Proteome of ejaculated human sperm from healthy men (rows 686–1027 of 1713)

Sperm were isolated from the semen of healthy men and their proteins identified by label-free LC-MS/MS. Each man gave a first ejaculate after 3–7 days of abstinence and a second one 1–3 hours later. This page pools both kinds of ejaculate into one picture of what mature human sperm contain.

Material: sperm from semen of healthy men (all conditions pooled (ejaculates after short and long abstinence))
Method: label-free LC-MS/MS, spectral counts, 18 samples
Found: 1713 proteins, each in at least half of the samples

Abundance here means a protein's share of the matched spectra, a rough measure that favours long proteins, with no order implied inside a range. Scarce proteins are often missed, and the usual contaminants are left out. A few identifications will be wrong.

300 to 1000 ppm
gene_name,accession,name
ABCF3,Q9NUQ8,ATP-binding cassette sub-family F member 3
ABHD10,Q9NUJ1,"Palmitoyl-protein thioesterase ABHD10, mitochondrial"
ACAD9,Q9H845,"Complex I assembly factor ACAD9, mitochondrial"
ACSL3,O95573,Fatty acid CoA ligase Acsl3
ADGB,Q8N7X0,Androglobin
AFDN,P55196,Afadin
AHCYL1,O43865,S-adenosylhomocysteine hydrolase-like protein 1
ANKFY1,Q9P2R3,Rabankyrin-5
ANKRD28,O15084,Serine/threonine-protein phosphatase 6 regulatory ankyrin repeat subunit A
AP1M2,Q9Y6Q5,AP-1 complex subunit mu-2
AP3B1,O00203,AP-3 complex subunit beta-1
APMAP,Q9HDC9,Adipocyte plasma membrane-associated protein
ARMC12,Q5T9G4,Armadillo repeat-containing protein 12
ARMT1,Q9H993,Damage-control phosphatase ARMT1
ARPC2,O15144,Actin-related protein 2/3 complex subunit 2
ASMTL,O95671,Probable bifunctional dTTP/UTP pyrophosphatase/methyltransferase protein
ATP6V1B2,P21281,"V-type proton ATPase subunit B, brain isoform"
BASP1,P80723,Brain acid soluble protein 1
BIRC6,Q9NR09,Dual E2 ubiquitin-conjugating enzyme/E3 ubiquitin-protein ligase BIRC6
C6orf163,Q5TEZ5,Uncharacterized protein C6orf163
CAMK4,Q16566,Calcium/calmodulin-dependent protein kinase type IV
CBY2,Q8NA61,Protein chibby homolog 2
CCDC27,Q2M243,Coiled-coil domain-containing protein 27
CFAP206,Q8IYR0,Cilia- and flagella-associated protein 206
CFAP47,Q6ZTR5,Cilia- and flagella-associated protein 47
CISD1,Q9NZ45,CDGSH iron-sulfur domain-containing protein 1
COG7,P83436,Conserved oligomeric Golgi complex subunit 7
COMT,P21964,Catechol O-methyltransferase
COX6B1,P14854,Cytochrome c oxidase subunit 6B1
CPNE3,O75131,Copine-3
CRISP1,P54107,Cysteine-rich secretory protein 1
CRYZ,Q08257,Quinone oxidoreductase
CSNK2A2,P19784,Casein kinase II subunit alpha'
CTSF,Q9UBX1,Cathepsin F
CUL5,Q93034,Cullin-5
CYLC1,P35663,Cylicin-1
DBNL,Q9UJU6,Drebrin-like protein
DLST,P36957,"Dihydrolipoyllysine-residue succinyltransferase component of 2-oxoglutarate dehydrogenase complex, mitochondrial"
DNAJC11,Q9NVH1,DnaJ homolog subfamily C member 11
DNAJC3,Q13217,DnaJ homolog subfamily C member 3
DNM1L,O00429,Dynamin-1-like protein
DRC7,Q8IY82,Dynein regulatory complex subunit 7
DYNC1LI1,Q9Y6G9,Cytoplasmic dynein 1 light intermediate chain 1
ECM1,Q16610,Extracellular matrix protein 1
EIF3D,O15371,Eukaryotic translation initiation factor 3 subunit D
EIF3E,P60228,Eukaryotic translation initiation factor 3 subunit E
EIF3L,Q9Y262,Eukaryotic translation initiation factor 3 subunit L
ELP1,O95163,Elongator complex protein 1
ERP44,Q9BS26,Endoplasmic reticulum resident protein 44
ETFB,P38117,Electron transfer flavoprotein subunit beta
EXOC5,O00471,Exocyst complex component 5
FAM114A2,Q9NRY5,Protein FAM114A2
FHL1,Q13642,Four and a half LIM domains protein 1
FTMT,Q8N4E7,"Ferritin, mitochondrial"
FUCA1,P04066,Tissue alpha-L-fucosidase
GATD3,P0DPI2,"Glutamine amidotransferase-like class 1 domain-containing protein 3, mitochondrial"
GCLC,P48506,Glutamate--cysteine ligase catalytic subunit
GLG1,Q92896,Golgi apparatus protein 1
GLO1,Q04760,Lactoylglutathione lyase
GLRX3,O76003,Glutaredoxin-3
GMDS,O60547,"GDP-mannose 4,6 dehydratase"
GNAI2,P04899,Guanine nucleotide-binding protein G(i) subunit alpha-2
H4C1,P62805,Histone H4
HEATR5B,Q9P2D3,HEAT repeat-containing protein 5B
HGD,Q93099,"Homogentisate 1,2-dioxygenase"
HINT1,P49773,Adenosine 5'-monophosphoramidase HINT1
HNRNPA2B1,P22626,Heterogeneous nuclear ribonucleoproteins A2/B1
HPRT1,P00492,Hypoxanthine-guanine phosphoribosyltransferase
IDH3B,O43837,"Isocitrate dehydrogenase [NAD] subunit beta, mitochondrial"
IPO7,O95373,Importin-7
IZUMO4,Q1ZYL8,Izumo sperm-egg fusion protein 4
KIF5C,O60282,Kinesin heavy chain isoform 5C
KIF9,Q9HAQ2,Kinesin-like protein KIF9
LGALS3BP,Q08380,Galectin-3-binding protein
LPP,Q93052,Lipoma-preferred partner
LRRC47,Q8N1G4,Leucine-rich repeat-containing protein 47
MAPK1,P28482,Mitogen-activated protein kinase 1
MAT2A,P31153,S-adenosylmethionine synthase isoform type-2
MICAL1,Q8TDZ2,[F-actin]-monooxygenase MICAL1
MROH7,Q68CQ1,Maestro heat-like repeat-containing protein family member 7
MTOR,P42345,Serine/threonine-protein kinase mTOR
MYCBP2,O75592,E3 ubiquitin-protein ligase MYCBP2
MYL6B,P14649,Myosin light chain 6B
MYO1D,O94832,Unconventional myosin-Id
NAGK,Q9UJ70,N-acetyl-D-glucosamine kinase
NCKAP1,Q9Y2A7,Nck-associated protein 1
NHERF1,O14745,Na(+)/H(+) exchange regulatory cofactor NHE-RF1
NPC2,P61916,NPC intracellular cholesterol transporter 2
NPNT,Q6UXI9,Nephronectin
OPA1,O60313,"Dynamin-like GTPase OPA1, mitochondrial"
OTUB1,Q96FW1,Ubiquitin thioesterase OTUB1
PACRG,Q96M98,Parkin coregulated gene protein
PDHA1,P08559,"Pyruvate dehydrogenase E1 component subunit alpha, somatic form, mitochondrial"
PDLIM5,Q96HC4,PDZ and LIM domain protein 5
PHKB,Q93100,Phosphorylase b kinase regulatory subunit beta
PPA1,Q15181,Inorganic pyrophosphatase
PPP4R1,Q8TF05,Serine/threonine-protein phosphatase 4 regulatory subunit 1
PSAT1,Q9Y617,Phosphoserine aminotransferase
PSMA5,P28066,Proteasome subunit alpha type-5
PSMB3,P49720,Proteasome subunit beta type-3
PSMB5,P28074,Proteasome subunit beta type-5
PSMD14,O00487,26S proteasome non-ATPase regulatory subunit 14
PSMD4,P55036,26S proteasome non-ATPase regulatory subunit 4
PTGES3,Q15185,Prostaglandin E synthase 3
RAB14,P61106,Ras-related protein Rab-14
RAN,P62826,GTP-binding nuclear protein Ran
RHOC,P08134,Rho-related GTP-binding protein RhoC
RIBC1,Q8N443,RIB43A-like with coiled-coils protein 1
RIBC2,Q9H4K1,RIB43A-like with coiled-coils protein 2
RO60,P10155,RNA-binding protein RO60
RPL7A,P62424,Large ribosomal subunit protein eL8
RPS12,P25398,Small ribosomal subunit protein eS12
RTCB,Q9Y3I0,RNA-splicing ligase RtcB homolog
RTN4,Q9NQC3,Reticulon-4
SCFD1,Q8WVM8,Sec1 family domain-containing protein 1
SEC31A,O94979,Protein transport protein Sec31A
SELENBP1,Q13228,Methanethiol oxidase
SLC25A10,Q9UBX3,Mitochondrial dicarboxylate carrier
SLC25A13,Q9UJS0,"Electrogenic aspartate/glutamate antiporter SLC25A13, mitochondrial"
SLK,Q9H2G2,STE20-like serine/threonine-protein kinase
SMPD4,Q9NXE4,Sphingomyelin phosphodiesterase 4
SNX1,Q13596,Sorting nexin-1
SNX6,Q9UNH7,Sorting nexin-6
SPA17,Q15506,Sperm surface protein Sp17
SPACA5,Q96QH8,Sperm acrosome-associated protein 5
SPANXB1,Q9NS25,Sperm protein associated with the nucleus on the X chromosome B1
SPATA31E1,Q6ZUB1,Spermatogenesis-associated protein 31E1
SPCS2,Q15005,Signal peptidase complex subunit 2
SPTBN2,O15020,"Spectrin beta chain, non-erythrocytic 2"
SSH3,Q8TE77,Protein phosphatase Slingshot homolog 3
SUCLG1,P53597,"Succinate--CoA ligase [ADP/GDP-forming] subunit alpha, mitochondrial"
SUGT1,Q9Y2Z0,Protein SGT1 homolog
TBCE,Q15813,Tubulin-specific chaperone E
TKTL1,P51854,Transketolase-like protein 1
TKTL2,Q9H0I9,Transketolase-like protein 2
TMED10,P49755,Transmembrane emp24 domain-containing protein 10
TMOD3,Q9NYL9,Tropomodulin-3
TNPO1,Q92973,Transportin-1
TRIM25,Q14258,E3 ubiquitin/ISG15 ligase TRIM25
UBE3A,Q05086,Ubiquitin-protein ligase E3A
UMPS,P11172,Uridine 5'-monophosphate synthase
UPF1,Q92900,Regulator of nonsense transcripts 1
USP4,Q13107,Ubiquitin carboxyl-terminal hydrolase 4
VDAC1,P21796,Non-selective voltage-gated ion channel VDAC1
XPOT,O43592,Exportin-T
ZPBP2,Q6X784,Zona pellucida-binding protein 2

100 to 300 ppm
gene,protein_id,protein_name
AACS,Q86V21,Acetoacetyl-CoA synthetase
AASS,Q9UDR5,"Alpha-aminoadipic semialdehyde synthase, mitochondrial"
ABHD16A,O95870,Phosphatidylserine lipase ABHD16A
ACTR10,Q9NZ32,Actin-related protein 10
ACTRT3,Q9BYD9,Actin-related protein T3
ADAM32,Q8TC27,Disintegrin and metalloproteinase domain-containing protein 32
AFG3L2,Q9Y4W6,Mitochondrial inner membrane m-AAA protease component AFG3L2
AGRN,O00468,Agrin
AIMP1,Q12904,Aminoacyl tRNA synthase complex-interacting multifunctional protein 1
AIP,O00170,AH receptor-interacting protein
AK7,Q96M32,Adenylate kinase 7
AKT1,P31749,RAC-alpha serine/threonine-protein kinase
ALDH1A2,O94788,Retinal dehydrogenase 2
ALDOC,P09972,Fructose-bisphosphate aldolase C
ANKEF1,Q9NU02,Ankyrin repeat and EF-hand domain-containing protein 1
AP2B1,P63010,AP-2 complex subunit beta
AP3D1,O14617,AP-3 complex subunit delta-1
ARF1,P84077,ADP-ribosylation factor 1
ARFGAP3,Q9NP61,ADP-ribosylation factor GTPase-activating protein 3
ARFGEF1,Q9Y6D6,Brefeldin A-inhibited guanine nucleotide-exchange protein 1
ATAD3A,Q9NVI7,ATPase family AAA domain-containing protein 3A
ATL3,Q6DD88,Atlastin-3
ATP1A3,P13637,Sodium/potassium-transporting ATPase subunit alpha-3
ATP5PB,P24539,"ATP synthase peripheral stalk subunit b, mitochondrial"
ATP6V1C1,P21283,V-type proton ATPase subunit C 1
BLMH,Q13867,Bleomycin hydrolase
BLVRA,P53004,Biliverdin reductase A
BLVRB,P30043,Flavin reductase (NADPH)
BZW1,Q7L1Q6,eIF5-mimic protein 2
CA4,P22748,Carbonic anhydrase 4
CAB39,Q9Y376,Calcium-binding protein 39
CAMK1,Q14012,Calcium/calmodulin-dependent protein kinase type 1
CAPG,P40121,Macrophage-capping protein
CAPNS1,P04632,Calpain small subunit 1
CCT6B,Q92526,T-complex protein 1 subunit zeta-2
CD55,P08174,Complement decay-accelerating factor
CETN1,Q12798,Centrin-1
CFAP157,Q5JU67,Cilia- and flagella-associated protein 157
CFAP65,Q6ZU64,Cilia- and flagella-associated protein 65
CHMP2A,O43633,Charged multivesicular body protein 2a
CIMIP4,O43247,Ciliary microtubule inner protein 4
CLIP1,P30622,CAP-Gly domain-containing linker protein 1
COG3,Q96JB2,Conserved oligomeric Golgi complex subunit 3
COG5,Q9UP83,Conserved oligomeric Golgi complex subunit 5
COX5A,P20674,"Cytochrome c oxidase subunit 5A, mitochondrial"
CPM,P14384,Carboxypeptidase M
CSNK1G1,Q9HCP0,Casein kinase I isoform gamma-1
CUL2,Q13617,Cullin-2
CYFIP1,Q7L576,Cytoplasmic FMR1-interacting protein 1
DAZAP1,Q96EP5,DAZ-associated protein 1
DDI2,Q5TDH0,Protein DDI1 homolog 2
DDX1,Q92499,ATP-dependent RNA helicase DDX1
DHX9,Q08211,ATP-dependent RNA helicase A
DNAJB11,Q9UBS4,DnaJ homolog subfamily B member 11
DNAJC7,Q99615,DnaJ homolog subfamily C member 7
DOCK5,Q9H7D0,Dedicator of cytokinesis protein 5
DPYSL3,Q14195,Dihydropyrimidinase-related protein 3
EEF1D,P29692,Elongation factor 1-delta
EFCAB3,Q8N7B9,EF-hand calcium-binding domain-containing protein 3
EIF2B3,Q9NR50,Translation initiation factor eIF2B subunit gamma
EIF2S1,P05198,Eukaryotic translation initiation factor 2 subunit 1
EIF2S3,P41091,Eukaryotic translation initiation factor 2 subunit 3
EIF3G,O75821,Eukaryotic translation initiation factor 3 subunit G
EIF3I,Q13347,Eukaryotic translation initiation factor 3 subunit I
EIF3M,Q7L2H7,Eukaryotic translation initiation factor 3 subunit M
ELAPOR1,Q6UXG2,Endosome/lysosome-associated apoptosis and autophagy regulator 1
EPS15,P42566,Epidermal growth factor receptor substrate 15
ETF1,P62495,Eukaryotic peptide chain release factor subunit 1
FCSK,Q8N0W3,L-fucose kinase
FLAD1,Q8NFF5,FAD synthase
FLOT1,O75955,Flotillin-1
GGT1,P19440,Glutathione hydrolase 1 proenzyme
GMPPB,Q9Y5P6,Mannose-1-phosphate guanylyltransferase catalytic subunit beta
GMPR2,Q9P2T1,GMP reductase 2
GNB1,P62873,Guanine nucleotide-binding protein G(I)/G(S)/G(T) subunit beta-1
GNE,Q9Y223,Bifunctional UDP-N-acetylglucosamine 2-epimerase/N-acetylmannosamine kinase
GNPDA2,Q8TDQ7,Glucosamine-6-phosphate deaminase 2
GNS,P15586,N-acetylglucosamine-6-sulfatase
H2AX,P16104,Histone H2AX
HARS1,P12081,"Histidine--tRNA ligase, cytoplasmic"
HERC4,Q5GLZ8,Probable E3 ubiquitin-protein ligase HERC4
HGS,O14964,Hepatocyte growth factor-regulated tyrosine kinase substrate
HIBADH,P31937,"3-hydroxyisobutyrate dehydrogenase, mitochondrial"
HMOX2,P30519,Heme oxygenase 2
IFT140,Q96RY7,Intraflagellar transport protein 140 homolog
IFT172,Q9UG01,Intraflagellar transport protein 172 homolog
IVD,P26440,"Isovaleryl-CoA dehydrogenase, mitochondrial"
KIF1A,Q12756,Kinesin-like protein KIF1A
KLC1,Q07866,Kinesin light chain 1
KPNA2,P52292,Importin subunit alpha-1
KPNA6,O60684,Importin subunit alpha-7
KTN1,Q86UP2,Kinectin
LAMB2,P55268,Laminin subunit beta-2
LETM1,O95202,Mitochondrial proton/calcium exchanger protein
ME1,P48163,NADP-dependent malic enzyme
MFGE8,Q08431,Lactadherin
MIA3,Q5JRA6,Transport and Golgi organization protein 1 homolog
MON2,Q7Z3U7,Protein MON2 homolog
MTCH2,Q9Y6C9,Mitochondrial carrier homolog 2
MUC2,Q02817,Mucin-2
MYL6,P60660,Myosin light polypeptide 6
MYO1B,O43795,Unconventional myosin-Ib
NAA15,Q9BXJ9,"N-alpha-acetyltransferase 15, NatA auxiliary subunit"
NAPRT,Q6XQN6,Nicotinate phosphoribosyltransferase
NDUFA10,O95299,"NADH dehydrogenase [ubiquinone] 1 alpha subcomplex subunit 10, mitochondrial"
NDUFV1,P49821,"NADH dehydrogenase [ubiquinone] flavoprotein 1, mitochondrial"
NF1,P21359,Neurofibromin
NFS1,Q9Y697,Cysteine desulfurase
NIF3L1,Q9GZT8,NIF3-like protein 1
NSFL1C,Q9UNZ2,NSFL1 cofactor p47
NT5C2,P49902,Cytosolic purine 5'-nucleotidase
NUP214,P35658,Nuclear pore complex protein Nup214
NUP35,Q8NFH5,Nucleoporin NUP35
NUTF2,P61970,Nuclear transport factor 2
OGA,O60502,Protein O-GlcNAcase
OSBP2,Q969R2,Oxysterol-binding protein 2
PACSIN2,Q9UNF0,Protein kinase C and casein kinase substrate in neurons protein 2
PCYT1A,P49585,Choline-phosphate cytidylyltransferase A
PDCD4,Q53EL6,Programmed cell death protein 4
PDXK,O00764,Pyridoxal kinase
PGLS,O95336,6-phosphogluconolactonase
PGP,A6NDG6,Glycerol-3-phosphate phosphatase
PHB1,P35232,Prohibitin 1
PIP4K2C,Q8TBX8,Phosphatidylinositol 5-phosphate 4-kinase type-2 gamma
PLS3,P13797,Plastin-3
PNPLA6,Q8IY17,Patatin-like phospholipase domain-containing protein 6
POC1B,Q8TC44,POC1 centriolar protein homolog B
PPP2R2A,P63151,Serine/threonine-protein phosphatase 2A 55 kDa regulatory subunit B alpha isoform
PPP2R5D,Q14738,Serine/threonine-protein phosphatase 2A 56 kDa regulatory subunit delta isoform
PPP6R1,Q9UPN7,Serine/threonine-protein phosphatase 6 regulatory subunit 1
PPP6R2,O75170,Serine/threonine-protein phosphatase 6 regulatory subunit 2
PPP6R3,Q5H9R7,Serine/threonine-protein phosphatase 6 regulatory subunit 3
PRKACG,P22612,cAMP-dependent protein kinase catalytic subunit gamma
PSMB2,P49721,Proteasome subunit beta type-2
PSMB4,P28070,Proteasome subunit beta type-4
PSMD8,P48556,26S proteasome non-ATPase regulatory subunit 8
PSMF1,Q92530,Proteasome inhibitor PI31 subunit
PTPN11,Q06124,Tyrosine-protein phosphatase non-receptor type 11
PTPN6,P29350,Tyrosine-protein phosphatase non-receptor type 6
QDPR,P09417,Dihydropteridine reductase
QSOX1,O00391,Sulfhydryl oxidase 1
RAB3GAP2,Q9H2M9,Rab3 GTPase-activating protein non-catalytic subunit
RABEP1,Q15276,Rab GTPase-binding effector protein 1
RAP1GDS1,P52306,Rap1 GTPase-GDP dissociation stimulator 1
RCN1,Q15293,Reticulocalbin-1
RCN2,Q14257,Reticulocalbin-2
RIGI,O95786,Antiviral innate immune response receptor RIG-I
ROCK1,Q13464,Rho-associated protein kinase 1
ROPN1L,Q96C74,Ropporin-1-like protein
RPL12,P30050,Large ribosomal subunit protein uL11
RPL13A,P40429,Large ribosomal subunit protein uL13
RPL5,P46777,Large ribosomal subunit protein uL18
RPL7,P18124,Large ribosomal subunit protein uL30
RPLP0,P05388,Large ribosomal subunit protein uL10
RPN2,P04844,Dolichyl-diphosphooligosaccharide--protein glycosyltransferase subunit 2
RPS19,P39019,Small ribosomal subunit protein eS19
RPS5,P46782,Small ribosomal subunit protein uS7
RPS6,P62753,Small ribosomal subunit protein eS6
RPS9,P46781,Small ribosomal subunit protein uS4
RPSA2,A0A8I5KQE6,Small ribosomal subunit protein uS2B
RSPH1,Q8WYR4,Radial spoke head 1 homolog
SARG,Q9BW04,Specifically androgen-regulated gene protein
SAXO4,Q7Z5V6,Stabilizer of axonemal microtubules 4
SCRN1,Q12765,Secernin-1
SEC22B,O75396,Vesicle-trafficking protein SEC22b
SEC23IP,Q9Y6Y8,SEC23-interacting protein
SGTA,O43765,Small glutamine-rich tetratricopeptide repeat-containing protein alpha
SHMT1,P34896,"Serine hydroxymethyltransferase, cytosolic"
SLC25A11,Q02978,Mitochondrial 2-oxoglutarate/malate carrier protein
SLPI,P03973,Antileukoproteinase
SOD2,P04179,"Superoxide dismutase [Mn], mitochondrial"
SPACA9,Q96E40,Sperm acrosome-associated protein 9
SPAG8,Q99932,Sperm-associated antigen 8
SPATA32,Q96LK8,Spermatogenesis-associated protein 32
SPATC1,Q76KD6,Speriolin
SPEM3,A0A1B0GUW6,Uncharacterized protein SPEM3
SPINK2,P20155,Serine protease inhibitor Kazal-type 2
SPMAP2,Q9P2T0,Sperm microtubule associated protein 2
SPMIP8,Q6URK8,Sperm microtubule inner protein 8
STAT6,P42226,Signal transducer and activator of transcription 6
STMN1,P16949,Stathmin
STOML2,Q9UJZ1,"Stomatin-like protein 2, mitochondrial"
STRAP,Q9Y3F4,Serine-threonine kinase receptor-associated protein
STT3A,P46977,Dolichyl-diphosphooligosaccharide--protein glycosyltransferase subunit STT3A
TEX55,Q96M34,Testis-specific expressed protein 55
TF,P02787,Serotransferrin
TMPRSS2,O15393,Transmembrane protease serine 2
TMSB4X,P62328,Thymosin beta-4
TSFM,P43897,"Elongation factor Ts, mitochondrial"
TSSK1B,Q9BXA7,Testis-specific serine/threonine-protein kinase 1
TTC38,Q5R3I4,Tetratricopeptide repeat protein 38
UAP1,Q16222,UDP-N-acetylhexosamine pyrophosphorylase
UBE2O,Q9C0C9,(E3-independent) E2 ubiquitin-conjugating enzyme
UFL1,O94874,E3 UFM1-protein ligase 1
UMOD,P07911,Uromodulin
WDR64,B1ANS9,WD repeat-containing protein 64